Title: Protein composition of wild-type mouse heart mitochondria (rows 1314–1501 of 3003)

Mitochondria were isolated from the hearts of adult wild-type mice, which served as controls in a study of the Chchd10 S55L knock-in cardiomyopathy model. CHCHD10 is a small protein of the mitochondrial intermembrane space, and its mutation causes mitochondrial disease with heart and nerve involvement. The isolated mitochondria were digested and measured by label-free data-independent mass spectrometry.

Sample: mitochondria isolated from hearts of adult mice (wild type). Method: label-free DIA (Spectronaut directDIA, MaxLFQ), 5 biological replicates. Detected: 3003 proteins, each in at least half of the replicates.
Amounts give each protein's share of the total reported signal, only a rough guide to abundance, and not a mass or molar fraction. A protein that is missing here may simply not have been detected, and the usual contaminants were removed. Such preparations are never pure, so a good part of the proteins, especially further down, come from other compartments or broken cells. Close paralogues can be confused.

gene	protein_id	abundance (ppm)	found_in	usual_location
Pld3	O35405	5.2	5/5	endoplasmic reticulum and lysosome
Hnrnpu	Q8VEK3	5.2	5/5	nucleus and chromosome
Cst3	P21460	5.2	5/5	secreted
Psmb6	Q60692	5.2	5/5	cytoplasm and nucleus
Serpina3m	Q03734	5.2	5/5	secreted
Rpl3	P27659	5.1	5/5	nucleus and nucleolus
Me1	P06801	5.1	5/5	cytoplasm
Pecam1	Q08481	5.1	5/5	cell membrane and membrane raft
Nebl	Q0II04	5.1	5/5	cytoplasm
Serpinb9	O08797	5	5/5	
Picalm	Q7M6Y3	5	5/5	cell membrane and membrane
Tfb2m	Q3TL26	5	5/5	mitochondrion
Pitpnb	P53811	5	5/5	Golgi and endoplasmic reticulum
Igfals	P70389	4.9	5/5	secreted and extracellular space
Oxsr1	Q6P9R2	4.9	5/5	cytoplasm
Polg	P54099	4.9	5/5	mitochondrion
Mcu	Q3UMR5	4.9	5/5	mitochondrion
Bzw2	Q91VK1	4.9	5/5	cytoplasm
Tmed9	Q99KF1	4.9	5/5	endoplasmic reticulum and Golgi
Tuba8	Q9JJZ2	4.9	5/5	cytoplasm and cytoskeleton
Farsb	Q9WUA2	4.9	5/5	cytoplasm
Erp29	P57759	4.9	5/5	endoplasmic reticulum and melanosome
Rab33b	O35963	4.8	5/5	Golgi and preautophagosomal structure membrane
Hnrnpc	Q9Z204	4.8	5/5	nucleus
Msrb3	Q8BU85	4.8	5/5	endoplasmic reticulum
Aspn	Q99MQ4	4.8	5/5	secreted and extracellular space
Stx7	O70439	4.8	5/5	early endosome membrane
Itih2	Q61703	4.8	5/5	secreted
Fermt2	Q8CIB5	4.8	5/5	cytoplasm and cell cortex
Ptges3	Q9R0Q7	4.8	5/5	cytoplasm
Slc25a1	Q8JZU2	4.7	5/5	mitochondrion
Ptpa	P58389	4.7	5/5	cytoplasm and nucleus
Psma5	Q9Z2U1	4.7	5/5	cytoplasm and nucleus
Rras	P10833	4.7	5/5	cell membrane
Psmd11	Q8BG32	4.7	5/5	
Ppp1ca	P62137	4.7	5/5	cytoplasm and nucleus
Abhd4	Q8VD66	4.7	5/5	
C1qb	P14106	4.7	5/5	secreted and cell surface
Itih4	A6X935	4.7	5/5	secreted
Pfkl	P12382	4.7	5/5	cytoplasm
Agpat5	Q9D1E8	4.7	5/5	endoplasmic reticulum and nucleus
Rps10	P63325	4.6	5/5	cytoplasm and nucleus
Ppt1	O88531	4.6	5/5	lysosome and secreted
Eml1	Q05BC3	4.6	5/5	cytoplasm and perinuclear region
Lias	Q99M04	4.6	5/5	mitochondrion
Tcp1	P11983	4.6	5/5	cytoplasm and cytosol
Slc25a28	Q8R0Z5	4.6	5/5	mitochondrion
Otub1	Q7TQI3	4.6	5/5	cytoplasm
Dync1li1	Q8R1Q8	4.5	5/5	cytoplasm and chromosome
Nsf	P46460	4.5	5/5	cytoplasm
Ca2	P00920	4.5	5/5	cytoplasm and cell membrane
Arhgap1	Q5FWK3	4.5	5/5	cytoplasm
Map2k4	P47809	4.5	5/5	cytoplasm and nucleus
Sec11a	Q9R0P6	4.5	5/5	endoplasmic reticulum
Rer1	Q9CQU3	4.5	5/5	Golgi
Napepld	Q8BH82	4.5	5/5	Golgi and early endosome membrane
Micu3	Q9CTY5	4.5	5/5	mitochondrion
Kyat1	Q8BTY1	4.5	5/5	cytoplasm and cytosol
Glul	P15105	4.5	5/5	cytoplasm and cytosol
Ddt	O35215	4.5	5/5	cytoplasm
Stt3a	P46978	4.5	5/5	endoplasmic reticulum
Prune2	Q52KR3	4.5	5/5	cytoplasm
Ddx3x	Q62167	4.4	5/5	cell membrane and nucleus
Coq8b	Q566J8	4.4	5/5	mitochondrion and cytoplasm
Ablim1	Q8K4G5	4.4	5/5	cytoplasm and cytoskeleton
Rps9	Q6ZWN5	4.4	5/5	cytoplasm and nucleus
Aifm2	Q8BUE4	4.4	5/5	lipid droplet and cell membrane
Cap2	Q9CYT6	4.4	5/5	cell membrane
Lamp2	P17047	4.4	5/5	lysosome and endosome membrane
Txnrd1	Q9JMH6	4.4	5/5	cytoplasm
Ddx5	Q61656	4.4	5/5	nucleus and nucleolus
H1-5	P43276	4.4	5/5	nucleus and chromosome
Gnpda1	O88958	4.4	5/5	cytoplasm
Ahsg	P29699	4.4	5/5	secreted
Ktn1	Q61595	4.3	5/5	endoplasmic reticulum
Hexa	P29416	4.3	5/5	lysosome
Dhrs11	Q3U0B3	4.3	5/5	secreted
Gpld1	O70362	4.3	5/5	secreted
Pex26	Q8BGI5	4.3	5/5	peroxisome
Pitpna	P53810	4.3	5/5	cytoplasm and nucleus
Pgd	Q9DCD0	4.3	5/5	cytoplasm
Eif2s2	Q99L45	4.3	5/5	cytoplasm and cytosol
Mfge8	P21956	4.3	5/5	membrane and secreted
Plin2	P43883	4.3	5/5	membrane and lipid droplet
Pck2	Q8BH04	4.3	5/5	mitochondrion
Cma1	P21844	4.3	5/5	secreted and cytoplasmic granule
Ddah1	Q9CWS0	4.2	5/5	
Akap7	Q7TN79	4.2	5/5	nucleus and cytoplasm
Bnip3	O55003	4.2	5/5	mitochondrion
Fkbp4	P30416	4.2	5/5	cytoplasm and cytosol
Fhit	O89106	4.2	5/5	cytoplasm and nucleus
Mtm1	Q9Z2C5	4.2	5/5	cytoplasm and cell membrane
Vps29	Q9QZ88	4.2	5/5	cytoplasm and membrane
Stat5a/Stat5b	P42230	4.1	5/5	cytoplasm and nucleus
Timm10b	Q9WV96	4.1	5/5	mitochondrion
Crot	Q9DC50	4.1	5/5	peroxisome
Mthfsl	L7N466	4.1	5/5	
Nme6	O88425	4.1	5/5	
Ppp1r7	Q3UM45	4.1	5/5	nucleus
Blvra	Q9CY64	4.1	5/5	cytoplasm and cytosol
Ola1	Q9CZ30	4.1	5/5	cytoplasm and nucleus
Tmem43	Q9DBS1	4.1	5/5	endoplasmic reticulum and nucleus
Notum	Q8R116	4.1	5/5	secreted
Nudt19	P11930	4.1	5/5	peroxisome
Smad5	P97454	4.1	4/5	cytoplasm and nucleus
Ptgis	O35074	4	5/5	endoplasmic reticulum
Timm17a	Q9Z0V8	4	5/5	mitochondrion
Rpl3l	E9PWZ3	4	5/5	
Hnrnpa3	Q8BG05	4	5/5	nucleus
Psmc1	P62192	4	5/5	cytoplasm and nucleus
Cct5	P80316	4	5/5	cytoplasm and cytoskeleton
Rps3a	P97351	4	5/5	cytoplasm and nucleus
Nt5e	Q61503	4	5/5	cell membrane
Eif4a2	P10630	4	5/5	
Smyd1	P97443	4	5/5	cytoplasm and nucleus
Phospho1	Q8R2H9	4	5/5	extracellular vesicle
Mul1	Q8VCM5	4	5/5	mitochondrion and peroxisome
Ptgr2	Q8VDQ1	4	5/5	cytoplasm
Mrps16	Q9CPX7	3.9	5/5	mitochondrion
Grb2	Q60631	3.9	5/5	nucleus and cytoplasm
Glyctk	Q8QZY2	3.9	5/5	cytoplasm
Ccdc141	E9Q8Q6	3.9	5/5	cytoplasm and cytoskeleton
Pfkp	Q9WUA3	3.9	5/5	cytoplasm
Mvp	Q9EQK5	3.9	5/5	cytoplasm and nucleus
Gstm7	Q80W21	3.9	4/5	cytoplasm
Arl3	Q9WUL7	3.9	5/5	Golgi and cytoplasm
Slc25a44	Q8BGF9	3.9	5/5	mitochondrion
Ap2a2	P17427	3.9	5/5	cell membrane and membrane
Raly	Q64012	3.9	5/5	nucleus
Gmpr	Q9DCZ1	3.9	4/5	
Pi4k2a	Q2TBE6	3.8	5/5	Golgi and membrane raft
Nsfl1c	Q9CZ44	3.8	5/5	nucleus and Golgi
Pfn2	Q9JJV2	3.8	4/5	cytoplasm and cytoskeleton
Tpp2	Q64514	3.8	5/5	cytoplasm and nucleus
Lgals1	P16045	3.8	5/5	secreted and extracellular space
Pnp	P23492	3.8	5/5	cytoplasm
Nap1l4	Q78ZA7	3.8	5/5	nucleus and cytoplasm
Ppid	Q9CR16	3.8	5/5	cytoplasm and nucleus
Hspa4l	P48722	3.8	5/5	cytoplasm and nucleus
Pgp	Q8CHP8	3.8	5/5	
Nt5c3b	Q3UFY7	3.8	5/5	cytoplasm
Mterf3	Q8R3J4	3.8	5/5	mitochondrion
Adsl	P54822	3.8	5/5	
Osbp	Q3B7Z2	3.7	5/5	cytoplasm and cytosol
Fermt3	Q8K1B8	3.7	5/5	cell projection and podosome
Xirp1	O70373	3.7	5/5	cell junction and adherens junction
Hnrnpa1	P49312	3.7	5/5	nucleus and cytoplasm
Aldh18a1	Q9Z110	3.7	5/5	mitochondrion
Cab39	Q06138	3.7	5/5	cytoplasm
Pcbp1	P60335	3.7	5/5	nucleus and cytoplasm
Ptpn11	P35235	3.7	5/5	cytoplasm
Fitm1	Q91V79	3.7	5/5	endoplasmic reticulum
Psmd6	Q99JI4	3.7	5/5	
Ppp1cc	P63087	3.7	5/5	cytoplasm and nucleus
Gna12	P27600	3.7	5/5	cell membrane and lateral cell membrane
Dnm1l	Q8K1M6	3.7	5/5	cytoplasm and cytosol
Mrps18a	Q99N85	3.6	5/5	mitochondrion
Ado	Q6PDY2	3.6	5/5	
Banf1	O54962	3.6	5/5	nucleus and chromosome
Eif4g2	Q62448	3.6	5/5	
Pcyt2	Q922E4	3.6	5/5	
Adh1	P00329	3.6	5/5	cytoplasm
Atp6v1b2	P62814	3.6	5/5	apical cell membrane and melanosome
Ecm1	Q61508	3.6	5/5	secreted and extracellular space
Pmm2	Q9Z2M7	3.6	5/5	cytoplasm
Psmc6	P62334	3.6	5/5	cytoplasm and nucleus
Fastkd5	Q7TMV3	3.6	5/5	mitochondrion
Dctn2	Q99KJ8	3.6	5/5	cytoplasm and cytoskeleton
Hspb2	Q99PR8	3.6	5/5	cytoplasm and nucleus
Dnajb4	Q9D832	3.6	5/5	cytoplasm and cell membrane
Mat2a	Q3THS6	3.5	5/5	
Snx2	Q9CWK8	3.5	5/5	early endosome membrane and cell projection
Tmed4	Q8R1V4	3.5	5/5	endoplasmic reticulum
Vps35	Q9EQH3	3.5	5/5	cytoplasm and membrane
Sgcb	P82349	3.5	5/5	cell membrane and sarcolemma
Anks1a	P59672	3.5	5/5	cytoplasm and cell projection
Acot1	O55137	3.5	5/5	cytoplasm and cytosol
Syngr1	O55100	3.5	5/5	cytoplasmic vesicle and secretory vesicle
Gfus	P23591	3.5	5/5	
C8b	Q8BH35	3.5	5/5	secreted and target cell membrane
Stt3b	Q3TDQ1	3.5	5/5	endoplasmic reticulum
Cfb	P04186	3.5	5/5	secreted and cell surface
Clasp1	Q80TV8	3.5	5/5	cytoplasm and cytoskeleton
Atp6v0a1	Q9Z1G4	3.5	5/5	cytoplasmic vesicle and clathrin-coated vesicle membrane
Q8BN57	Q8BN57	3.5	5/5	membrane
Nucb1	Q02819	3.4	5/5	Golgi and cytoplasm
Arpc5l	Q9D898	3.4	5/5	cytoplasm and cytoskeleton
Lrp1	Q91ZX7	3.4	5/5	cell membrane and membrane